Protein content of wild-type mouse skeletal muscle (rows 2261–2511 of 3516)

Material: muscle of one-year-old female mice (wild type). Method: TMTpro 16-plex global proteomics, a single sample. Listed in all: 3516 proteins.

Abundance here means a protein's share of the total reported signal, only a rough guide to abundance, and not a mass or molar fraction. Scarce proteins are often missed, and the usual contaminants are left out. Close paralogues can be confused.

• Magt1 [Q9CQY5]  14 ppm
• Abcf3 [Q8K268]  14 ppm
• Ppp1r21 [Q3TDD9]  14 ppm
• Emb [P21995]  14 ppm
• Gdpd1 [Q9CRY7]  14 ppm
• Atg3 [Q9CPX6]  14 ppm
• Commd3 [Q63829]  14 ppm
• Abraxas2 [Q3TCJ1]  14 ppm
• Mcat [Q8R3F5]  14 ppm
• Micu3 [Q9CTY5]  14 ppm
• Hs1bp3 [Q3TC93]  14 ppm
• Prrc2c [Q3TLH4]  14 ppm
• Snrpg [P62309]  14 ppm
• Mrps22 [Q9CXW2]  14 ppm
• Irf3 [P70671]  14 ppm
• Ubxn6 [Q99PL6]  14 ppm
• Dnajc2 [P54103]  14 ppm
• Arhgap45 [Q3TBD2]  14 ppm
• Isyna1 [Q9JHU9]  14 ppm
• Hacd1 [Q9QY80]  14 ppm
• Mrpl13 [Q9D1P0]  14 ppm
• Tprkb [Q8QZZ7]  14 ppm
• Dhtkd1 [A2ATU0]  14 ppm
• Rab3gap1 [Q80UJ7]  14 ppm
• Exoc2 [Q9D4H1]  14 ppm
• Kcmf1 [Q80UY2]  14 ppm
• Nrxn1 [Q9CS84]  14 ppm
• Gadd45gip1 [Q9CR59]  14 ppm
• Ggh [Q9Z0L8]  14 ppm
• Bpnt2 [Q80V26]  14 ppm
• Fcgrt [Q61559]  14 ppm
• Cggbp1 [Q8BHG9]  14 ppm
• Gng5 [Q80SZ7]  14 ppm
• Rpa3 [Q9CQ71]  14 ppm
• Gfus [P23591]  13 ppm
• Tbca [P48428]  13 ppm
• Serpinf1 [P97298]  13 ppm
• Srrm2 [Q8BTI8]  13 ppm
• Ntrk2 [P15209]  13 ppm
• Fam234a [Q8C0Z1]  13 ppm
• Lrrc40 [Q9CRC8]  13 ppm
• Cep131 [Q62036]  13 ppm
• Chga [P26339]  13 ppm
• Pank4 [Q80YV4]  13 ppm
• Bles03 [Q8VD62]  13 ppm
• Rprd2 [Q6NXI6]  13 ppm
• Dnajc7 [Q9QYI3]  13 ppm
• Snrpe [P62305]  13 ppm
• Tapbp [Q9R233]  13 ppm
• Lias [Q99M04]  13 ppm
• Gmppa [Q922H4]  13 ppm
• Serpina10 [Q8R121]  13 ppm
• Gnai3 [Q9DC51]  13 ppm
• Stxbp5 [Q8K400]  13 ppm
• Rpe [Q8VEE0]  13 ppm
• Ppcs [Q8VDG5]  13 ppm
• Commd10 [Q8JZY2]  13 ppm
• Epx [P49290]  13 ppm
• Rab8b [P61028]  13 ppm
• Bola2 [Q8BGS2]  13 ppm
• Vcpip1 [Q8CDG3]  13 ppm
• Surf4 [Q64310]  13 ppm
• Ubr1 [O70481]  13 ppm
• Selenom [Q8VHC3]  13 ppm
• Strn4 [P58404]  13 ppm
• Slc12a9 [Q99MR3]  13 ppm
• Hsbp1 [Q9CQZ1]  13 ppm
• Hdac2 [P70288]  13 ppm
• Copg2 [Q9QXK3]  13 ppm
• Dhrs7 [Q9CXR1]  13 ppm
• Cd82 [P40237]  13 ppm
• Daam1 [Q8BPM0]  13 ppm
• Zranb2 [Q9R020]  13 ppm
• Iba57 [Q8CAK1]  13 ppm
• Tp53bp1 [P70399]  13 ppm
• Ubr3 [Q5U430]  13 ppm
• Rcn3 [Q8BH97]  13 ppm
• Tfeb [Q9R210]  13 ppm
• Trappc3 [O55013]  13 ppm
• Smap [Q9R0P4]  13 ppm
• P4ha1 [Q60715]  13 ppm
• Rbpms [Q9WVB0]  13 ppm
• Nckap1l [Q8K1X4]  13 ppm
• Svil [Q8K4L3]  13 ppm
• Mrpl49 [Q9CQ40]  13 ppm
• Arglu1 [Q3UL36]  13 ppm
• Kyat1 [Q8BTY1]  13 ppm
• Sec61b [Q9CQS8]  13 ppm
• Macroh2a2 [Q8CCK0]  13 ppm
• Grm2 [Q14BI2]  13 ppm
• Dnajb2 [Q9QYI5]  13 ppm
• Coa3 [Q9D2R6]  13 ppm
• Cbfb [Q08024]  13 ppm
• Fam91a1 [Q3UVG3]  13 ppm
• Cpsf6 [Q6NVF9]  13 ppm
• Eif4g3 [Q80XI3]  13 ppm
• Cox7a2l [Q61387]  13 ppm
• Pdpk1 [Q9Z2A0]  13 ppm
• Qki [Q9QYS9]  13 ppm
• Snx17 [Q8BVL3]  13 ppm
• Epn2 [Q8CHU3]  13 ppm
• Ppp2r5a [Q6PD03]  13 ppm
• Sult1b1 [Q9QWG7]  13 ppm
• Enah [Q03173]  13 ppm
• Mrps31 [Q61733]  12 ppm
• Golim4 [Q8BXA1]  12 ppm
• Mvd [Q99JF5]  12 ppm
• Cpsf7 [Q8BTV2]  12 ppm
• Apbb1ip [Q8R5A3]  12 ppm
• Snx18 [Q91ZR2]  12 ppm
• Nck1 [Q99M51]  12 ppm
• Galk2 [Q68FH4]  12 ppm
• Mtfp1 [Q9CRB8]  12 ppm
• Prdx4 [O08807]  12 ppm
• Qprt [Q91X91]  12 ppm
• Abcb6 [Q9DC29]  12 ppm
• Osbpl6 [Q8BXR9]  12 ppm
• Dhcr7 [O88455]  12 ppm
• Cpq [Q9WVJ3]  12 ppm
• Vsir [Q9D659]  12 ppm
• Nf1 [Q04690]  12 ppm
• Asah2 [Q9JHE3]  12 ppm
• Abcc4 [E9Q236]  12 ppm
• Prmt5 [Q8CIG8]  12 ppm
• Nup54 [Q8BTS4]  12 ppm
• Dpm1 [O70152]  12 ppm
• Ndufaf1 [Q9CWX2]  12 ppm
• Dock1 [Q8BUR4]  12 ppm
• Ccz1 [Q8C1Y8]  12 ppm
• Mrpl50 [Q8VDT9]  12 ppm
• Setd7 [Q8VHL1]  12 ppm
• Nat10 [Q8K224]  12 ppm
• Sin3a [Q60520]  12 ppm
• Inpp4b [Q6P1Y8]  12 ppm
• Rai14 [Q9EP71]  12 ppm
• Nup210 [Q9QY81]  12 ppm
• Tm9sf4 [Q8BH24]  12 ppm
• Hscb [Q8K3A0]  12 ppm
• Gtf2i [Q9ESZ8]  12 ppm
• Erbin [Q80TH2]  12 ppm
• Ankle2 [Q6P1H6]  12 ppm
• Gdap1l1 [Q8VE33]  12 ppm
• Plxnc1 [Q9QZC2]  12 ppm
• Psmf1 [Q8BHL8]  12 ppm
• Ubqln4 [Q99NB8]  12 ppm
• Ik [Q9Z1M8]  12 ppm
• Mpc1 [P63030]  12 ppm
• Mindy1 [Q76LS9]  12 ppm
• Vnn1 [Q9Z0K8]  12 ppm
• Sacs [Q9JLC8]  12 ppm
• Glyr1 [Q922P9]  12 ppm
• Ano6 [Q6P9J9]  12 ppm
• Lpcat3 [Q91V01]  12 ppm
• S100a13 [P97352]  12 ppm
• Smpdl3a [P70158]  12 ppm
• Casp7 [P97864]  12 ppm
• Inf2 [Q0GNC1]  12 ppm
• Map7d2 [A2AG50]  12 ppm
• Ndufaf8 [A2AMZ4]  12 ppm
• Mcm2 [P97310]  12 ppm
• Slc7a5 [Q9Z127]  12 ppm
• Rrm1 [P07742]  12 ppm
• Dis3l2 [Q8CI75]  12 ppm
• Pdcd4 [Q61823]  12 ppm
• Vamp8 [O70404]  12 ppm
• Mrps23 [Q8VE22]  12 ppm
• Sparc [P07214]  12 ppm
• Babam1 [Q3UI43]  12 ppm
• Srrm1 [Q52KI8]  12 ppm
• Fsd1l [Q8BYN5]  12 ppm
• Vps4b [P46467]  12 ppm
• U2af1 [Q9D883]  12 ppm
• Wdfy4 [E9Q2M9]  12 ppm
• Cpne4 [Q8BLR2]  12 ppm
• Tmed9 [Q99KF1]  12 ppm
• Sgcb [P82349]  12 ppm
• Yars2 [Q8BYL4]  12 ppm
• Wdr18 [Q4VBE8]  12 ppm
• Ero1b [Q8R2E9]  12 ppm
• Ttpa [Q8BWP5]  12 ppm
• Srm [Q64674]  12 ppm
• Prxl2b [Q9DB60]  12 ppm
• Bag5 [Q8CI32]  12 ppm
• Alg1 [Q921Q3]  12 ppm
• Nucks1 [Q80XU3]  12 ppm
• Hnmt [Q91VF2]  12 ppm
• Ctnnbl1 [Q9CWL8]  12 ppm
• Akt2 [Q60823]  12 ppm
• Bola3 [Q8CEI1]  12 ppm
• Crlf3 [Q9Z2L7]  11 ppm
• Ccdc88a [Q5SNZ0]  11 ppm
• Pi4k2a [Q2TBE6]  11 ppm
• Coro2a [Q8C0P5]  11 ppm
• Dhcr24 [Q8VCH6]  11 ppm
• Cbx5 [Q61686]  11 ppm
• Mrpl46 [Q9EQI8]  11 ppm
• Nt5c2 [Q3V1L4]  11 ppm
• Stx16 [Q8BVI5]  11 ppm
• Habp4 [Q9JKS5]  11 ppm
• Acp2 [P24638]  11 ppm
• Fig4 [Q91WF7]  11 ppm
• Eif2b5 [Q8CHW4]  11 ppm
• Washc4 [Q3UMB9]  11 ppm
• Dctn3 [Q9Z0Y1]  11 ppm
• Mydgf [Q9CPT4]  11 ppm
• Tomm22 [Q9CPQ3]  11 ppm
• Aldh3b1 [Q80VQ0]  11 ppm
• Nmnat3 [Q99JR6]  11 ppm
• Agt [P11859]  11 ppm
• Agap3 [Q8VHH5]  11 ppm
• Gipc1 [Q9Z0G0]  11 ppm
• Atpaf1 [Q811I0]  11 ppm
• Dennd10 [Q9D8N2]  11 ppm
• Cpsf2 [O35218]  11 ppm
• Bclaf1 [Q8K019]  11 ppm
• Zbtb20 [Q8K0L9]  11 ppm
• Slc22a4 [Q9Z306]  11 ppm
• Crocc [Q8CJ40]  11 ppm
• Nup50 [Q9JIH2]  11 ppm
• Aamdc [Q8R0P4]  11 ppm
• Carhsp1 [Q9CR86]  11 ppm
• Csrp2 [P97314]  11 ppm
• Cdk5rap3 [Q99LM2]  11 ppm
• Pdcd10 [Q8VE70]  11 ppm
• Ppp1r2 [Q9DCL8]  11 ppm
• Mlf2 [Q99KX1]  11 ppm
• Osbpl11 [Q8CI95]  11 ppm
• Wdr12 [Q9JJA4]  11 ppm
• Usp39 [Q3TIX9]  11 ppm
• Skt [A2AQ25]  11 ppm
• Emc4 [Q9CZX9]  11 ppm
• Kctd16 [Q5DTY9]  11 ppm
• Stx8 [O88983]  11 ppm
• H1-5 [P43276]  11 ppm
• Rogdi [Q3TDK6]  11 ppm
• Txndc12 [Q9CQU0]  11 ppm
• Dnajc10 [Q9DC23]  11 ppm
• Optn [Q8K3K8]  11 ppm
• Slc39a4 [Q78IQ7]  11 ppm
• Ccar1 [Q8CH18]  11 ppm
• Rabggtb [P53612]  11 ppm
• Thnsl1 [Q8BH55]  11 ppm
• Aifm2 [Q8BUE4]  11 ppm
• Grn [P28798]  11 ppm
• Actl6a [Q9Z2N8]  11 ppm
• Nes [Q6P5H2]  11 ppm
• Armc8 [Q9DBR3]  11 ppm
• Srp9 [P49962]  11 ppm
• Bcs1l [Q9CZP5]  11 ppm
• Sf3a2 [Q62203]  11 ppm
• Rasip1 [Q3U0S6]  11 ppm